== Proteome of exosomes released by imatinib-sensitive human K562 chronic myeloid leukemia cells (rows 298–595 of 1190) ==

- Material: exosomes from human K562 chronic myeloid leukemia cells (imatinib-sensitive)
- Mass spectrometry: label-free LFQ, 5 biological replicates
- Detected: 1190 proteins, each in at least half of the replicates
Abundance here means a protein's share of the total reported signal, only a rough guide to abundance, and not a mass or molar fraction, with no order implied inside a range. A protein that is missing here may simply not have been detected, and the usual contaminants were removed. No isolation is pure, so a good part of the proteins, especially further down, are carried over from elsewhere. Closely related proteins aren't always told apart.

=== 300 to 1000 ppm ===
ABCE1: usual location: cytoplasm and mitochondrion; ABCF1: usual location: cytoplasm and nucleus; ACO1: usual location: cytoplasm and cytosol; ACTR3: usual location: cytoplasm and cytoskeleton; ADAMTSL4: usual location: secreted and extracellular space; AP2A1: usual location: cell membrane and membrane; BHMT/BHMT2: usual location: cytoplasm and cytosol; CAD: usual location: cytoplasm and nucleus.
CAPZA1: usual location: cytoplasm and cytoskeleton; CD9: usual location: cell membrane and membrane; CDK1: usual location: nucleus and cytoplasm; CSNK2B: usual location: nucleus; DDX39B: usual location: nucleus and cytoplasm; DIP2B: usual location: cell projection and dendrite; DKC1: usual location: nucleus and nucleolus; DPYSL2: usual location: cytoplasm and cytosol.
FLNC: usual location: cytoplasm and membrane; GART; GDI2: usual location: cytoplasm and membrane; HNRNPH1/HNRNPH2: usual location: nucleus and nucleoplasm; HSPA4: usual location: cytoplasm; IQGAP2; KPNB1: usual location: cytoplasm and nucleus; NANS.
NOP56: usual location: nucleus and nucleolus; PALS2: usual location: membrane; PARVB: usual location: cell junction and focal adhesion; PDCD6: usual location: endoplasmic reticulum and cytoplasmic vesicle; PRDX2: usual location: cytoplasm; PRKAR1A: usual location: cell membrane; PSMC4: usual location: cytoplasm and nucleus; PSMC6: usual location: cytoplasm and nucleus.
PSMD6; RALA: usual location: cell membrane and cleavage furrow; RPL9: usual location: cytoplasm; RPS17: usual location: cytoplasm and nucleus; RPS7: usual location: cytoplasm and cytoskeleton; SF3B3: usual location: nucleus; SFPQ: usual location: nucleus and cytoplasm; SHMT2: usual location: mitochondrion and cytoplasm.
SLC1A4: usual location: membrane and melanosome; SLC7A5: usual location: apical cell membrane and cell membrane; TPM4/TPM2: usual location: cytoplasm and cytoskeleton; UBR4: usual location: cytoplasm and cytoskeleton; UROD: usual location: cytoplasm and cytosol; YWHAG: usual location: cytoplasm and cytosol; ZC3HAV1: usual location: cytoplasm and nucleus.

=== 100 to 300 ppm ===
ACACA: usual location: cytoplasm and cytosol; ACTA1/ACTC1/ACTG2/…: usual location: cytoplasm and cytoskeleton; ACTR1A: usual location: cytoplasm and cytoskeleton; AFDN: usual location: cell junction and adherens junction; AHNAK: usual location: nucleus; AIMP1: usual location: nucleus and cytoplasm; AIMP2: usual location: cytoplasm and cytosol; ALDH9A1: usual location: cytoplasm and cytosol; AP2B1: usual location: cell membrane and membrane; AP2M1: usual location: cell membrane and membrane; ARF1/ARF3: usual location: Golgi and synapse; ARF4: usual location: Golgi and membrane; ARPC1B: usual location: cytoplasm and cytoskeleton; ATP2B1: usual location: cell membrane and basolateral cell membrane; ATP6V1A: usual location: cytoplasm and cytosol; BAG2; BPGM; BTK: usual location: cytoplasm and cell membrane; CACYBP: usual location: nucleus and cytoplasm.
CAND1: usual location: cytoplasm and nucleus; CANX: usual location: endoplasmic reticulum and mitochondrion; CAP1: usual location: cell membrane; CAPZB: usual location: cytoplasm and cytoskeleton; CAVIN1: usual location: membrane and caveola; CD2AP: usual location: cytoplasm and cytoskeleton; CHMP4B: usual location: cytoplasm and cytosol; CHMP5: usual location: cytoplasm and cytosol; CKAP5: usual location: cytoplasm and cytoskeleton; CLIC2: usual location: cytoplasm and membrane; CLINT1: usual location: cytoplasm and perinuclear region; CMBL: usual location: cytoplasm and cytosol; CNDP2: usual location: cytoplasm; CNP: usual location: membrane and melanosome; COL4A1/COL4A5: usual location: secreted and extracellular space; COL6A2: usual location: secreted and extracellular space; COL6A3: usual location: secreted and extracellular space; COLEC10: usual location: secreted and Golgi; COPB2: usual location: cytoplasm and cytosol.
CPNE3: usual location: nucleus and cytoplasm; CRKL; CSNK2A2: usual location: nucleus and cytoplasm; CSRP1: usual location: nucleus; CYFIP1/CYFIP2: usual location: cytoplasm and perinuclear region; DDX1: usual location: nucleus and cytoplasm; DDX3X/DDX3Y: usual location: cell membrane and nucleus; DNAJA2: usual location: membrane; DNM1L: usual location: cytoplasm and cytosol; DYNC1LI1: usual location: cytoplasm and chromosome; EEF1B2; EEF1D: usual location: nucleus; EFTUD2: usual location: nucleus; EHD3: usual location: recycling endosome membrane and cell membrane; EIF2S1: usual location: cytoplasm and stress granule; EIF2S2: usual location: cytoplasm and cytosol; EIF3C/EIF3CL: usual location: cytoplasm; EIF3I: usual location: cytoplasm; EIF4A3: usual location: nucleus and cytoplasm.
EIF5A: usual location: cytoplasm and nucleus; EIF5B: usual location: cytoplasm; ELP1: usual location: cytoplasm and nucleus; ELP3: usual location: cytoplasm and nucleus; EPB41L3: usual location: cytoplasm and cytoskeleton; ERP44: usual location: endoplasmic reticulum; FARSA: usual location: cytoplasm; FEN1: usual location: nucleus and nucleolus; FHL1: usual location: cytoplasm and nucleus; G6PD: usual location: cytoplasm and cytosol; GALK1; GAR1: usual location: nucleus and nucleolus; GCN1: usual location: cytoplasm; GMPS: usual location: cytoplasm and cytosol; GNAQ: usual location: cell membrane and Golgi; GNG5: usual location: cell membrane; GPI: usual location: cytoplasm and secreted; GSTO1: usual location: cytoplasm and cytosol; GYPC: usual location: cell membrane.
H1-10: usual location: nucleus and chromosome; H2BC9/H2BC18/H2BC14/…: usual location: nucleus and chromosome; HABP2: usual location: secreted; HEPH: usual location: basolateral cell membrane; HINT1: usual location: cytoplasm and nucleus; HMGA1: usual location: nucleus and chromosome; HMGB1/HMGB1P1: usual location: nucleus and chromosome; HNRNPA3: usual location: nucleus; HNRNPD: usual location: nucleus and cytoplasm; HNRNPM: usual location: nucleus and nucleolus; HNRNPUL1: usual location: nucleus; HSPA9: usual location: mitochondrion and nucleus; HSPE1: usual location: mitochondrion; HSPH1: usual location: cytoplasm; IGF1R: usual location: cell membrane; IGF2BP1: usual location: nucleus and cytoplasm; IGF2R: usual location: Golgi and endosome membrane; IGSF8: usual location: cell membrane; ILF3: usual location: nucleus and nucleolus.
IMPDH2: usual location: cytoplasm and nucleus; INHBE: usual location: secreted; ITGA5: usual location: cell membrane and cell junction; JUP: usual location: cell junction and adherens junction; KHDRBS1: usual location: nucleus and cytoplasm; KHSRP: usual location: nucleus and cytoplasm; KRT19; LAMP1: usual location: lysosome and endosome membrane; LAMP2: usual location: lysosome and endosome membrane; LAMTOR1: usual location: lysosome and late endosome membrane; LAP3: usual location: cytoplasm; LCP1: usual location: cytoplasm and cytoskeleton; LGALS3BP: usual location: secreted and extracellular space; LIN7C: usual location: cell membrane and basolateral cell membrane; LMAN1: usual location: endoplasmic reticulum and Golgi; LRRC47; LUC7L2: usual location: nucleus and nucleoplasm; M6PR: usual location: lysosome; MAN1A1: usual location: Golgi.
MARCKSL1: usual location: cytoplasm and cytoskeleton; MASP1: usual location: secreted; MAT2A; MATR3: usual location: nucleus; MCM3: usual location: nucleus and chromosome; MCM4: usual location: nucleus and chromosome; MCM5: usual location: nucleus and chromosome; MCM7: usual location: nucleus and chromosome; MDK: usual location: secreted; MIF: usual location: secreted and cytoplasm; MOV10: usual location: cytoplasm and p-body; MPP1: usual location: cell membrane and cell projection; MPZL1: usual location: membrane; MTA2: usual location: nucleus; MYBBP1A: usual location: cytoplasm and nucleus; MYH14; MYL12A/MYL12B; MYO1C: usual location: cytoplasm and nucleus; NAP1L1: usual location: nucleus and melanosome.
NECTIN2: usual location: cell membrane; NME2: usual location: cytoplasm and cell projection; NPEPPS: usual location: cytoplasm and cytosol; NRAS: usual location: cell membrane and Golgi; NSF: usual location: cytoplasm; NTN1: usual location: secreted and cytoplasm; NUP214: usual location: nucleus and nuclear pore complex; OLA1: usual location: cytoplasm and nucleus; OLFML3: usual location: secreted; PAFAH1B1: usual location: cytoplasm and cytoskeleton; PAICS; PCBP2: usual location: nucleus and cytoplasm; PDIA3: usual location: endoplasmic reticulum and melanosome; PEBP1: usual location: cytoplasm; PFKP: usual location: cytoplasm; PGM1: usual location: cytoplasm; PKLR; PKP3: usual location: nucleus and cell junction; PLXNA1: usual location: cell membrane.
PODXL: usual location: apical cell membrane and cell projection; POP1: usual location: nucleus and nucleolus; PPA1: usual location: cytoplasm; PPAT; PPIB: usual location: virion and endoplasmic reticulum; PPP1CA: usual location: cytoplasm and nucleus; PPP2CA: usual location: cytoplasm and nucleus; PPP2R1A: usual location: cytoplasm and nucleus; PRMT5: usual location: cytoplasm and nucleus; PRPF40A: usual location: nucleus; PRPS1/PRPS1L1; PSMA1: usual location: cytoplasm and nucleus; PSMA5: usual location: cytoplasm and nucleus; PSMC1: usual location: cytoplasm and nucleus; PSMC3: usual location: cytoplasm and nucleus; PSMC5: usual location: cytoplasm and nucleus; PSMD13; PSMD5; PSMD7.
PTK7: usual location: membrane and cell junction; PTPRC: usual location: cell membrane and membrane raft; PYGB; QARS1: usual location: cytoplasm and cytosol; RAB14: usual location: recycling endosome and early endosome membrane; RAB2A: usual location: endoplasmic reticulum and melanosome; RAB5C: usual location: cell membrane and early endosome membrane; RAB6B/RAB6A: usual location: Golgi and endoplasmic reticulum; RAC2: usual location: cytoplasm; RALB: usual location: cell membrane and midbody; RBM39: usual location: nucleus; RHOC: usual location: cell membrane and cleavage furrow; RPL31: usual location: cytoplasm; RPL36AL: usual location: cytoplasm; RPL37A: usual location: cytoplasm; RPL38: usual location: cytoplasm; RPS10: usual location: cytoplasm and nucleus; RPS12: usual location: cytoplasm and nucleus; RPS15A: usual location: cytoplasm and nucleus.
RPS19: usual location: cytoplasm and nucleus; RTCB: usual location: nucleus and cytoplasm; RTN4: usual location: endoplasmic reticulum and cell membrane; SCRIB: usual location: cell membrane and cell junction; SEPTIN2: usual location: cytoplasm and cytoskeleton; SEPTIN6: usual location: cytoplasm and cytoskeleton; SEPTIN9: usual location: cytoplasm and cytoskeleton; SERPINH1: usual location: endoplasmic reticulum; SHMT1: usual location: cytoplasm; SLC12A2: usual location: basolateral cell membrane; SLC20A1: usual location: cell membrane; SLC30A1: usual location: cell membrane and basolateral cell membrane; SLC38A2: usual location: cell membrane; SNAP23: usual location: cell membrane and synapse; SNRPD2: usual location: cytoplasm and cytosol; SOD1: usual location: cytoplasm and nucleus; SPN: usual location: membrane and cell projection; SPTBN1: usual location: cytoplasm and cytoskeleton; SQSTM1: usual location: cytoplasmic vesicle and autophagosome.
SRM; SRP14: usual location: cytoplasm; SRP68: usual location: cytoplasm and nucleus; SRSF2/SRSF8: usual location: nucleus and nucleoplasm; SRSF6: usual location: nucleus; SRSF7: usual location: nucleus and cytoplasm; ST13/ST13P4/ST13P5: usual location: cytoplasm; STMN1: usual location: cytoplasm and cytoskeleton; STRAP: usual location: cytoplasm and nucleus; STX4: usual location: cell membrane and cell projection; STX7: usual location: early endosome membrane; STXBP2; SUB1: usual location: nucleus; SYNCRIP: usual location: cytoplasm and microsome; TAGLN2; TAOK3: usual location: cytoplasm and cell membrane; THBS1: usual location: secreted and cell surface; TKT; TMEM59: usual location: late endosome membrane and lysosome.
TNIK: usual location: nucleus and cytoplasm; TOP2A: usual location: cytoplasm and nucleus; TPM3: usual location: cytoplasm and cytoskeleton; TRIM28: usual location: nucleus; TSG101: usual location: cytoplasm and early endosome membrane; TSPAN13: usual location: membrane; TSPAN3: usual location: membrane; TXN: usual location: nucleus and cytoplasm; TXNL1: usual location: cytoplasm and nucleus; UBE2L3: usual location: nucleus and cytoplasm; UBE2M; UBE2N/UBE2NL: usual location: nucleus and cytoplasm; UPF1: usual location: cytoplasm and p-body; VAMP3/VAMP2/VAMP1: usual location: early endosome membrane and recycling endosome membrane; VASP: usual location: cytoplasm and cytoskeleton; VAT1: usual location: cytoplasm and mitochondrion; VPS35: usual location: cytoplasm and membrane; VPS4A: usual location: late endosome membrane and midbody; VTA1: usual location: cytoplasm and endosome membrane.
WARS1: usual location: cytoplasm; YARS1: usual location: cytoplasm and nucleus; YWHAB: usual location: cytoplasm and melanosome; YWHAH.